ATP8B1 – Phospholipid-transporting ATPase IC, Homo sapiens [O43520]

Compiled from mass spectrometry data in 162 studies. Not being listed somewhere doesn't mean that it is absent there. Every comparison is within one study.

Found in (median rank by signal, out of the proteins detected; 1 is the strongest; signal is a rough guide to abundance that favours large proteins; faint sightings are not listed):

- pancreatic stroma	no. 680 of 5300 (1 study)
- MFM223 and MDA-MB-231 cells	no. 940 of 6900 (1 study)
- valve interstitial cells	no. 1000 of 7600 (1 study)
- intestine	no. 720 of 2600 (1 study)
- colon goblet cells	no. 1200 of 6800 (1 study)
- colon	no. 1200 of 4400 (5 studies, 980 to 2700)
- coronary artery smooth muscle cells	no. 1200 of 4000 (1 study)
- hepatic stellate cells	no. 1600 of 6400 (1 study)
- pancreas	no. 1700 of 5400 (2 studies, 1500 to 1800)
- enteroids	no. 1800 of 6300 (1 study)
- jejunal enterocytes	no. 1800 of 6200 (1 study)
- patient-derived tumoroids	no. 1900 of 6600 (1 study)
- exocrine pancreas parenchyma	no. 1800 of 5900 (1 study)
- hTERT RPE-1 cells	no. 2000 of 7100 (3 studies, 1100 to 4900)
- pancreatic islets	no. 1800 of 4700 (1 study)
- colon mucosa	no. 1700 of 4100 (2 studies, 1600 to 1800)
- colon organoids	no. 2000 of 5400 (2 studies, 1100 to 2800)
- sperm	no. 2200 of 6800 (2 studies, 1000 to 3400)
- intestinal epithelial cell monolayers	no. 2000 of 5500 (1 study)
- ileum	no. 1600 of 3500 (1 study)
- BT-474 cells	no. 2400 of 7700 (2 studies, 690 to 4200)
- small airway	no. 1400 of 2600 (1 study)
- intestinal organoid monolayers (Homo sapiens with microbial community)	no. 2300 of 6300 (1 study)
- transplanted colon organoids	no. 2000 of 4700 (1 study)
- IMR-90 cells	no. 2600 of 7500 (1 study)
- BT-20 cells	no. 2700 of 8100 (1 study)
- 1BR3-hTERT cells	no. 2600 of 7400 (1 study)
- SW1463 cells	no. 2800 of 8600 (1 study)
- colorectal adenoma	no. 2200 of 5200 (2 studies, 1900 to 2400)
- jejunal mucosa	no. 2500 of 6400 (1 study)
- dermal microvascular endothelial cells	no. 2500 of 6500 (1 study)
- PC-3 cells	no. 2900 of 8300 (2 studies, 1000 to 4700)
- foreskin fibroblasts	no. 2700 of 7200 (1 study)
- keratinocytes	no. 2100 of 4300 (1 study)
- LS180 cells	no. 3400 of 11000 (1 study)
- epithelium overlying fibroblastic foci	no. 1700 of 2500 (1 study)
- KM12L4a cells	no. 2500 of 5600 (1 study)
- SK-BR-3 cells	no. 2500 of 5600 (1 study)
- jejunal enteroids	no. 2800 of 6700 (1 study)
- bile duct	no. 2300 of 4600 (1 study)
- skeletal muscle fibers	no. 2000 of 3200 (1 study)
- colorectal tumor	no. 3100 of 8000 (2 studies, 2800 to 3400)
- KM12C cells	no. 2900 of 6800 (1 study)
- N/TERT-1 keratinocytes	no. 3000 of 6900 (1 study)
- blood outgrowth endothelial cells	no. 3300 of 8300 (1 study)
- prostate cancer organoids	no. 3100 of 7100 (1 study)
- colorectal cancer organoids	no. 3000 of 6300 (2 studies, 2100 to 3900)
- GAMG cells	no. 3200 of 7000 (2 studies, 2900 to 3400)
- exocrine pancreas	no. 3100 of 6700 (1 study)
- KM12SM cells	no. 3100 of 6700 (1 study)
- hCMEC/D3 cells	no. 2900 of 5500 (2 studies, 2000 to 3800)
- endothelial colony forming cells	no. 3600 of 8300 (1 study)
- 22Rv1 cells	no. 3400 of 7300 (1 study)
- BT-549 cells	no. 3400 of 7200 (2 studies, 3100 to 3600)
- HT-1080 cells	no. 3700 of 8900 (1 study)
- nasal epithelium ALI culture	no. 2600 of 4300 (1 study)
- mammary xenograft tumor (Homo sapiens with Mus musculus)	no. 3600 of 8100 (1 study)
- nasal epithelium ALI culture (Homo sapiens with Severe acute respiratory syndrome coronavirus 2)	no. 2600 of 4300 (1 study)
- cardiac endothelial cells	no. 3700 of 8400 (1 study)
- MCF7 cells	no. 3600 of 7800 (7 studies, 1800 to 5800)
- KM12 cells	no. 3300 of 6700 (1 study)
- Calu-3 cells (Homo sapiens with Severe acute respiratory syndrome coronavirus 2)	no. 3500 of 7400 (4 studies, 2000 to 4400)
- NCI-H660 cells	no. 4000 of 9500 (1 study)
- organotypic epidermis	no. 3400 of 6700 (1 study)
- urothelial cells (Homo sapiens with BK polyomavirus)	no. 3600 of 7500 (1 study)
- T47D cells	no. 3400 of 6200 (2 studies, 2800 to 3900)
- urothelial cells	no. 3700 of 7500 (1 study)
- A549 cells (Homo sapiens with Influenza A virus)	no. 4100 of 8800 (2 studies, 3300 to 4900)
- LNCaP cells	no. 3800 of 7600 (2 studies, 3700 to 4000)
- liver sinusoidal endothelial cells	no. 3700 of 6800 (1 study)
- gingival fibroblasts (Homo sapiens with Human alphaherpesvirus 1)	no. 3200 of 5200 (1 study)
- SUM159PT cells	no. 3300 of 5600 (1 study)
- Caco-2 cells (Homo sapiens with Severe acute respiratory syndrome coronavirus 2)	no. 3500 of 6300 (2 studies, 2000 to 5100)
- kidney tubular epithelial cells	no. 4300 of 9200 (1 study)
- endothelial cells	no. 3000 of 4300 (1 study)
- MCF7 and T47D cells	no. 3900 of 7400 (1 study)
- HT-29 cells	no. 4300 of 9100 (3 studies, 3800 to 4800)
- MDA-MB-231-LM2 cells	no. 3400 of 5600 (1 study)
- liver endothelial cells	no. 4200 of 8400 (1 study)
- HaCaT cells	no. 4400 of 9000 (2 studies, 4000 to 4800)
- urinary bladder	no. 3100 of 4600 (1 study)
- Huh7 cells	no. 4000 of 7400 (1 study)
- HUVEC	no. 4300 of 8500 (3 studies, 4200 to 4400)
- Capan-2 cells	no. 3300 of 4900 (1 study)
- Calu-3 cells	no. 4100 of 7400 (2 studies, 3900 to 4300)
- iPSC-derived macrophages	no. 4600 of 9100 (1 study)
- lung endothelial cells	no. 4400 of 8500 (1 study)
- esophagus	no. 3700 of 5900 (2 studies, 3300 to 4100)
- aortic endothelial cells	no. 4500 of 8600 (1 study)
- lung	no. 4500 of 8800 (1 study)
- kidney endothelial cells	no. 4500 of 8500 (1 study)
- proximal tubular epithelial cells	no. 3900 of 6400 (1 study)
- MCF10A cells	no. 3900 of 6300 (3 studies, 3700 to 5500)
- GP2d cells	no. 3900 of 6200 (1 study)
- renal proximal tubular epithelial cells	no. 4000 of 6400 (1 study)
- skin organoid epidermis	no. 4200 of 7100 (1 study)
- LS1034 cells	no. 4500 of 7900 (1 study)
- breast tumor	no. 3900 of 5800 (2 studies, 3300 to 4400)
- Caco-2 cells	no. 4000 of 6300 (2 studies, 3000 to 5100)
- liver spheroids	no. 3900 of 5900 (1 study)
- fibroblasts	no. 4400 of 7600 (1 study)
- brain endothelial cells	no. 4700 of 8500 (1 study)
- PEO1 cells	no. 4100 of 6300 (1 study)
- brain microvascular endothelial cells	no. 4200 of 6500 (2 studies, 3400 to 5000)
- H441 cells	no. 4500 of 7600 (1 study)
- placenta barrier model	no. 4400 of 7000 (1 study)
- Hs 578T cells	no. 4000 of 5800 (1 study)
- pancreatic tumor	no. 4900 of 8200 (2 studies, 4800 to 4900)
- mesenchymal stem cells	no. 4500 of 6800 (1 study)
- liver metastasis	no. 4600 of 7000 (1 study)
- MDA-MB-468 cells	no. 5000 of 8200 (2 studies, 3100 to 6900)
- MDA-MB-231 cells	no. 4700 of 7000 (5 studies, 3200 to 6500)
- gastric cancer cell lines	no. 4800 of 7500 (1 study)
- HaCaT cells (Homo sapiens with Human alphaherpesvirus 1)	no. 4500 of 6600 (1 study)
- renal proximal tubular epithelial cells (Homo sapiens with BK polyomavirus)	no. 4500 of 6400 (1 study)
- 1321N1 cells	no. 5900 of 11000 (1 study)
- A549 cells	no. 5000 of 7800 (6 studies, 3900 to 6600)
- TIG-3 cells	no. 4700 of 6700 (1 study)
- MIA PaCa-2 cells	no. 5400 of 8600 (1 study)
- HepG2 cells	no. 5600 of 8200 (1 study)
- SK-MEL-28 cells	no. 6400 of 11000 (1 study)
- embryoid bodies	no. 6200 of 8900 (1 study)

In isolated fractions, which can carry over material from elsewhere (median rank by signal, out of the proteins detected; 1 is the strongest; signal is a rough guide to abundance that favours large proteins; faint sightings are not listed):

- OVCAR-8 cells, cell surface	no. 250 of 1300 (1 study)
- amniotic fluid, extracellular vesicles	no. 620 of 4100 (2 studies, 180 to 1100)
- RPE1 cells, chromatin	no. 770 of 4600 (1 study)
- A549 cells, late endosomes (Homo sapiens with Influenza A virus)	no. 960 of 7200 (1 study)
- bronchial epithelial cells, mucus	no. 720 of 4000 (1 study)
- MRC-5 cells, membranes	no. 640 of 2800 (1 study)
- nasal epithelial cells, mucus	no. 790 of 4000 (1 study)
- A549 cells, early endosomes (Homo sapiens with Influenza A virus)	no. 1200 of 7400 (1 study)
- IMR-90 cells, insoluble fraction	no. 1900 of 7300 (1 study)

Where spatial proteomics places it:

- cytoplasm (UniProt gives cell membrane and apical cell membrane)	MRC-5 cells, liver
- plasma membrane	CFBE41o- cells
- cytosol (UniProt gives cell membrane and apical cell membrane)	SGBS adipocytes

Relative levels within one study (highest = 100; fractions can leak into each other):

- biliary tract cancer cell lines 100, thyroid cancer cells 91, prostate cancer cell lines 79, upper aerodigestive tract cancer cell lines 73, down to haematopoietic and lymphoid cancer cell lines 21
- hCMEC/D3 cells plasma membrane 100, hCMEC/D3 cells crude membranes 59, HBMEC/ciB cells plasma membrane 20, HBMEC/ciB cells crude membranes 16
- HCC70 cells 100, MCF7 cells 64, BT-549 cells 58, HCC1954 cells 51, down to HCC1187 cells 22
- HCC1419 cells 100, MCF7 cells 81, BT-20 cells 71, CAL-51 cells 69, down to MDA-MB-157 cells 32
- SUM185PE cells 100, MDA-MB-453 cells 70, BT-549 cells 46, MDA-MB-231 cells 42, down to HCC2157 cells 35
- foreskin fibroblasts 100, embryoid bodies 15, induced pluripotent stem cells 14
- foreskin fibroblasts 100, embryoid bodies 48, embryonic stem cells 35
- TOM-1 cells cell surface 100
- RPE1 cells 100, HCT116 cells 11, U2OS cells 8, HEK293T cells 5
- MCF-12F cells mitochondria 100, T47D cells mitochondria 2, MDA-MB-231 cells mitochondria 1

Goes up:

- human ASC/TERT1 adipose-derived mesenchymal stem cells carrying an empty vector | osteogenic induction for 14 days vs growth medium (day 0), mock control cells | 2.7-fold (n=3)
- differentiated epithelial cells of human colon organoids grown in vitro vs stem cells of human colon organoids grown in vitro | differentiated cells vs stem cells | 1.6-fold (n=3)
- embryoid bodies differentiated from human HS980 embryonic stem cells vs human HS980 embryonic stem cells | embryoid body differentiation vs undifferentiated stem cells | 1.4-fold (n=3)
- esophageal biopsies from humans | Barrett's esophagus vs normal esophagus | 1.9-fold (n=5)
- human HFFF-TERT fibroblasts | MG132 (from 2 h after infection) vs no MG132, in vaccinia virus infection at 12 h | 2.3-fold (n=3)
- human HMC3 microglial cells | Torin2 (24 h) vs DMSO | 1.6-fold (n=3)
- human HT-1080 cells | NCGC-6782 (1 µM, 24 h) vs DMSO | 9.3-fold (n=4)
- human jejunal enteroids derived from adult stem cells | basal-out suspension culture vs Matrigel culture, both in differentiation medium for 6 days | 1.8-fold (n=4)
- human LNCaP cells grown in charcoal-stripped serum medium | 10 nM R1881 vs ethanol vehicle | 2.2-fold (n=3)
- human LX2 hepatic stellate cells | A-83-01 vs no inhibitor, both with TGFb | 2.5-fold (n=3)
- human MCF7 breast cancer cells | STARD7 shRNA knockdown vs control shRNA | 2.1-fold (n=3)
- human MCF7 breast cancer cells | tamoxifen-resistant (TAMR) vs parental, both serum-starved and unstimulated | 2.1-fold (n=3)
- human MCF7 breast cancer cells | long-term estrogen-deprived (LTED) cells in their own estrogen-free medium vs parental cells in normal medium | 2.2-fold (n=3)
- human MCF7 breast cancer cells | tamoxifen-resistant (TAMR) cells with 4-hydroxytamoxifen vs parental cells in normal medium | 2.5-fold (n=3)
- human MDA-MB-231 breast cancer cells | palbociclib (7 days) vs DMSO, in serum-containing medium | 2-fold (n=2)
- human MDA-MB-231 breast cancer cells | palbociclib (7 days) vs DMSO, serum-free medium for the last 24 h | 1.6-fold (n=3)
- human MDA-MB-231 breast cancer cells | WEHI-092 (10 µM, 24 h) vs DMSO | 1.6-fold (n=4)
- human OV231 ovarian cancer cells | wheldone (1 µM, 24 h) vs DMSO | 1.8-fold (n=3)
- human RPE1 cells arrested in G1 with palbociclib | palbociclib alone (enlarged) vs palbociclib plus Torin1 for 6 days | 2.1-fold (n=3)
- human RPE1 cells arrested in G1 with palbociclib | enlarged cells vs contact-inhibited cells, both in palbociclib for 6 days | 1.8-fold (n=3)
- human UM-Chor1 chordoma cells expressing Cas9 | TBXT-inhibiting DARPin D4 vs control DARPin E3_5, both with non-targeting sgRNA | 9.6-fold (n=3)
- human UM-Chor1 chordoma cells expressing Cas9 | TBXT-inhibiting DARPin D4 vs control DARPin E3_5, both with IGFBP3 knockout | 3.1-fold (n=3)

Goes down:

- extracellular vesicles isolated from human amniotic fluid | term vs second trimester gestation | 2-fold (n=6)
- extracellular vesicles isolated from the interstitium of human colon tissue | colon tumour vs non-tumour mucosa | 2.3-fold (n=10)
- colon tissue from colorectal cancer patients | colorectal cancer tumor vs adjacent normal tissue | 2.5-fold (n=45)
- colorectal carcinoma tissue vs colorectal adenoma tissue | colorectal cancer vs adenoma | 2.4-fold (n=30)
- laser-microdissected epithelial cells from human fallopian tube lesions and high-grade serous carcinoma | invasive carcinoma vs FOXJ1-negative epithelium | 2.3-fold (n=6)
- human gingival fibroblasts cultured in vitro | HSV-1 infection 36 h vs 0 h | 1.8-fold (n=3)
- human gingival fibroblasts cultured in vitro | HSV-1 infection 48 h vs 0 h | 1.6-fold (n=3)
- human gingival fibroblasts cultured in vitro | HSV-1 infection 72 h vs 0 h | 1.7-fold (n=3)
- human HCC827 lung adenocarcinoma cells | gefitinib-resistant HCC827/GR vs parental HCC827 | quantified only in HCC827 parental (n=3)
- human HT-29 colorectal adenocarcinoma cells | 25 µM mitragynine (24 h) vs DMSO vehicle | 1.6-fold (n=5)
- human HT-29 colorectal adenocarcinoma cells | 50 µM mitragynine (24 h) vs DMSO vehicle | 1.7-fold (n=5)
- proliferative early-passage human IMR90 lung fibroblasts | Inflachromene (5 days) vs untreated | 1.8-fold (n=3)
- proliferative early-passage human IMR90 lung fibroblasts | serum starvation (0.01% FBS, 1 day) vs complete medium | 1.5-fold (n=3)
- proliferative early-passage human IMR90 lung fibroblasts | hydrogen peroxide (2 h, lysed 24 h later) vs untreated | 1.5-fold (n=3)
- human induced pluripotent stem cells 201B7 vs human dermal fibroblasts HDF1388 in culture | iPSC 201B7 vs parental dermal fibroblasts | quantified only in Fibroblasts (n=3)
- intestinal biopsies (ileum or colon) from newly diagnosed, treatment-naive patients and healthy controls | Crohn's disease vs healthy control | 2.3-fold (n=67)
- human induced pluripotent stem cells differentiated into keratinocytes in culture | passage 0 vs day 17 of differentiation | 1.6-fold (n=5)
- human LX2 hepatic stellate cells | TGFb vs serum-free medium alone | 2.6-fold (n=3)
- human RWPE-1 benign prostate epithelial cells | KSFM vs MEM culture medium in RWPE-1 cells | 1.8-fold (n=3)

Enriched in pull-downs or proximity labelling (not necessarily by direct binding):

- anti-HA pull-downs from human A549 cells expressing HA-tagged viral proteins | HA-SARS-CoV-2 ORF3 pull-down vs control pull-down | quantified only in SARS2 ORF3 (n=4)
- streptavidin pull-downs of surface proximity-biotinylated proteins from human BLM melanoma cells | anti-PD-L1 proximity biotinylation pull-down vs IgG1 isotype control | 4-fold (n=3)
- BioID proximity-labelled proteins from human T-REx HEK293 cells | NS2A BioID vs negative control | quantified only in NS2A (n=3)

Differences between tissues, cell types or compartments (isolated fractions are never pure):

- washed milk fat globules from human breast milk | milk fat globule membrane fraction vs intact milk fat globules | 2.2-fold higher (n=12)
- conditioned medium of human DiFi colorectal cancer cells grown in a 3D hollow-fiber bioreactor | non-vesicular fraction vs small EVs | quantified only in Small EVs (n=4)
- Homo sapiens | fibroblasts vs iPSCs | 6.3-fold higher (n=3)
- Homo sapiens | foreskin fibroblasts vs HS980 embryonic stem cells | 2.9-fold higher (n=3)
- Homo sapiens plasma membrane | HBMEC/ciB vs hCMEC/D3 plasma membrane | 5-fold lower (n=3)
- Homo sapiens hCMEC/D3 cells | plasma membrane vs crude membrane in hCMEC/D3 cells | 1.6-fold higher (n=3)
- Homo sapiens | hepatic stellate cells vs hepatocytes | 9.8-fold higher (n=3)
- Homo sapiens | HT-29 cells vs iPSCs | 7.2-fold higher (n=3)
- Homo sapiens | islets vs exocrine tissue, non-pregnant | 2.7-fold lower (n=6)

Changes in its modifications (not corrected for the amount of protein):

- S1207 phosphorylation (O43520): human liver cancer cells | PIM3 overexpression vs control | 2.5-fold lower (n=3)
- S1207 phosphorylation (O43520): human RPE-1 retinal pigment epithelial cells | DYRK1A(WT)-SFB overexpression vs parental | 1.7-fold lower (n=4)
- S1223 phosphorylation (O43520): human RPE1 epithelial cells | DYRK1B-SFB overexpression (doxycycline, 36 h) vs DYRK1B control line | 2.3-fold lower (n=2)
- S1226 phosphorylation (O43520): human RPE1 epithelial cells | DYRK1B-SFB overexpression (doxycycline, 36 h) vs DYRK1B control line | 2-fold lower (n=2)
- T1242 phosphorylation (O43520): human cardiac myocytes (HCM) in culture | 10% serum (10 min) vs untreated | 3.5-fold lower (n=4)